## PG 36:1

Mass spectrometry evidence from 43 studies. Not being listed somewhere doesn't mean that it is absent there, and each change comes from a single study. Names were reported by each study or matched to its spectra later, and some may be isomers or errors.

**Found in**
- liver (Mus musculus); 5 studies
- blood plasma (Mus musculus); 4 studies
- blood plasma (Homo sapiens); 3 studies
- heart (Mus musculus); 3 studies
- Huh-7 Lok cells (Homo sapiens); 2 studies
- kidney (Mus musculus); 2 studies
- sciatic nerve (Mus musculus); 2 studies
- leaf (Arabidopsis thaliana); 1 study
- white adipose tissue (Homo sapiens); 1 study
- Huh7 cells (Homo sapiens); 1 study
- blood serum (Homo sapiens); 1 study
- GSC 8-11 cells (Homo sapiens); 1 study
- BT-549 cells (Homo sapiens); 1 study
- prostate (Homo sapiens); 1 study
- hepatocytes (Homo sapiens); 1 study
- brain organoids (Homo sapiens); 1 study
- HEK293T cells (Homo sapiens); 1 study
- Hep3B cells (Homo sapiens); 1 study
- HT-1080 cells (Homo sapiens); 1 study
- adrenal gland (Mus musculus); 1 study
- eye (Mus musculus); 1 study
- retina (Mus musculus); 1 study
- epididymal adipose tissue (Mus musculus); 1 study
- cerebral cortex (Mus musculus); 1 study
- skeletal muscle (Mus musculus); 1 study
- RAW264.7 cells (Mus musculus); 1 study
- entorhinal cortex (Mus musculus); 1 study
- primary visual cortex (Mus musculus); 1 study
- cortical neurons (Mus musculus); 1 study
- activated B cells (Mus musculus); 1 study
- CH12 cells (Mus musculus); 1 study
- Neuro2A cells (Mus musculus); 1 study
- heart ventricle (Mus musculus); 1 study
- colon (Rattus norvegicus); 1 study
- intestinal neoplasm (Rattus norvegicus); 1 study
- cultured cells (Streptococcus pyogenes); 1 study

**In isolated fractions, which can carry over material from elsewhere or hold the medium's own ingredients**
- corpus luteum, lipid droplets (Bos taurus); 1 study
- skeletal muscle, mitochondria (Homo sapiens); 1 study
- RAW264.7 cells, dense microsomes (Mus musculus); 1 study
- RAW264.7 cells, mitochondria (Mus musculus); 1 study
- RAW264.7 cells, nucleus (Mus musculus); 1 study
- RAW264.7 cells, plasma membrane (Mus musculus); 1 study
- gastrocnemius muscle, mitochondria (Rattus norvegicus); 1 study
- kidney cortex, mitochondria (Rattus norvegicus); 1 study

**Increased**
- human iPSC-derived brain organoids | PTEN and TP53 knockout vs wild type, both 1 month old | 1.7-fold (n=5)
- Streptococcus pyogenes M28PF1 cultures in THY medium | FabT mutant vs wild type, grown in THY | 23-fold (n=4)
- Streptococcus pyogenes M28PF1 cultures in THY-Tween medium | FabT mutant vs wild type, grown in THY-Tween | 12-fold (n=4)
- ventricles of 26-week-old female mice | alkylglycerol diet vs standard chow, in non-transgenic mice | 1.7-fold (n=11)
- ventricles of 26-week-old male mice | dilated cardiomyopathy vs non-transgenic, both on standard chow | 1.5-fold (n=7)
- ventricles of 26-week-old male mice | alkylglycerol diet vs standard chow, in non-transgenic mice | 1.9-fold (n=7)
- thioglycollate-elicited peritoneal macrophages of male mice | high cholesterol/high fat diet vs normal diet, both Ldlr knockout | 6.5-fold (n=9)
- thioglycollate-elicited peritoneal macrophages of male mice | Ldlr knockout vs wild type, both on high cholesterol/high fat diet | 2.6-fold (n=9)

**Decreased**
- blood plasma of 26-week-old female mice | alkylglycerol diet vs standard chow, in dilated cardiomyopathy | 1.9-fold (n=7)
- blood plasma of 26-week-old female mice | alkylglycerol diet vs standard chow, in non-transgenic mice | 1.8-fold (n=11)
- blood plasma of 26-week-old male mice | alkylglycerol diet vs standard chow, in dilated cardiomyopathy | 2.7-fold (n=8)
- cerebral cortex of male C57BL/6J mice | aged (112 weeks) vs young (8 weeks) | 1.6-fold (n=5)
- heart of 75-day-old mice | CHCHD10 S55L mutant vs wild type, both on control diet | 2.7-fold (n=8)
- liver of male C57BL/6J mice | aged (112 weeks) vs young (8 weeks) | 1.7-fold (n=5)
- liver of adult male C57BL/6 mice | macrophage Hif1a knockout vs wild type, maternal high-fat diet and control diet for offspring | 1.8-fold (n=5)